Homo sapiens UTF1 – Undifferentiated embryonic cell transcription factor 1

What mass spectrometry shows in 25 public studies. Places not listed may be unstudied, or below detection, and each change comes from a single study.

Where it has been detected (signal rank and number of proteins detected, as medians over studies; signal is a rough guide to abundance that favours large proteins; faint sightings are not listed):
trophectoderm-like cells — #540 of 8600 (1 study)
2102Ep cells — #620 of 3200 (1 study)
ChiPS4 cells — #990 of 3900 (1 study)
naive pluripotent stem cells — #1100 of 4300 (1 study)
pluripotent stem cells — #1500 of 5600 (1 study)
induced pluripotent stem cells — #1800 of 7500 (8 studies, middle half 1300 to 3500)
embryonic stem cells — #1800 of 6900 (5 studies, 620 to 3500)
cerebral organoids — #3800 of 5400 (1 study)
HAP1 cells — #4600 of 7100 (3 studies, 4200 to 5400)
embryoid bodies — #5300 of 8900 (1 study)
foreskin fibroblasts — #5300 of 8800 (1 study)

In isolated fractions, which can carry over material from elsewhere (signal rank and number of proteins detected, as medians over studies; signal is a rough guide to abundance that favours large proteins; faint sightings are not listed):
naive pluripotent stem cells, chromatin — #370 of 5600 (1 study)
NCCIT cells, membranes — #580 of 3400 (1 study)

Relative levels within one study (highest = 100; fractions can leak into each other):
embryonic stem cells 100, foreskin fibroblasts 44, embryoid bodies 44
2102Ep cells 100, embryonic stem cells 15

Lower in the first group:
embryoid body differentiation vs undifferentiated stem cells, in embryoid bodies differentiated from human HS980 embryonic stem cells vs human HS980 embryonic stem cells: 2.3× (n=3)
doxycycline-induced EWSR1-FLI1 knockdown vs untreated, in human EW-7 Ewing sarcoma cells with doxycycline-inducible EWSR1-FLI1 shRNA: 3.9× (n=3)
induced hepatocytes vs iPSCs, both control, in induced hepatocytes differentiated from human iPSCs in culture vs human induced pluripotent stem cells: quantified only in iPSC control (n=5)
Ngn2-induced neurons (18 days) vs hiPSCs, in human hiPSC-derived Ngn2-induced neurons vs human hiPSCs: 8× (n=2)
day 7 of neuronal induction vs undifferentiated iPSCs, in human iPSC-derived cells carrying doxycycline-inducible NGN2, cultured feeder-free: 31× (n=3)
day 14 of neuronal induction vs undifferentiated iPSCs, in human iPSC-derived cells carrying doxycycline-inducible NGN2, cultured feeder-free: 13× (n=3)
iPSC-derived endothelial cells (day 21) vs undifferentiated iPSCs, in human iPSC-derived endothelial cells vs human induced pluripotent stem cells: quantified only in iPSC (n=3)
day 3 of neuronal differentiation vs undifferentiated iPSCs, in human KOLF2.1J iPSCs differentiated into neurons in culture: quantified only in day 0 (n=5)
2% DMSO vs N2B27 medium without DMSO, in human naive pluripotent stem cells differentiated in 2D culture toward trophectoderm: 6.8×

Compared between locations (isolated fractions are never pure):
embryonal carcinoma cells vs foreskin fibroblasts, in Homo sapiens: quantified only in EC cells (n=3)
embryonic stem cells vs foreskin fibroblasts, in Homo sapiens: quantified only in hESCs (n=3)
foreskin fibroblasts vs HS980 embryonic stem cells, in Homo sapiens: 2.3× lower (n=3)
hiPS cells vs HEK293 cells, both carrying inducible KRAB-dCas9, in Homo sapiens: 190× higher (n=3)

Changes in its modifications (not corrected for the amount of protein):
S159 phosphorylation (Q5T230): 4 days vs 0 min of differentiation, in human pluripotent stem cells differentiating into cerebral organoids: 3.8× lower (n=4)
S159 phosphorylation (Q5T230): 8 days vs 0 min of differentiation, in human pluripotent stem cells differentiating into cerebral organoids: 4.9× lower (n=4)